**Saccharomyces cerevisiae PEX7 (Peroxisomal targeting signal 2 receptor)**

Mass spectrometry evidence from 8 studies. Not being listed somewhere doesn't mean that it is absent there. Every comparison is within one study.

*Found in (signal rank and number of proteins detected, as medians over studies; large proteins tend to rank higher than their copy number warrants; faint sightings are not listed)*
cultured cells — #2500 of 3900 (5 studies, 1700 to 2700)

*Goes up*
tunicamycin (4 h) vs untreated, in wild-type Saccharomyces cerevisiae cells grown in SCD medium: 2.5-fold (n=4)

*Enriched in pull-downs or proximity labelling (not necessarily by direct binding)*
Pex18-TPA pull-down vs untagged control pull-down, in IgG-Sepharose affinity purifications from oleate-grown Saccharomyces cerevisiae cells: 1200-fold (n=3)
microcystin-LR beads (exponentially growing cells) vs empty beads, in pull-downs from Saccharomyces cerevisiae cell lysates: quantified only in MCLR exponential (n=3)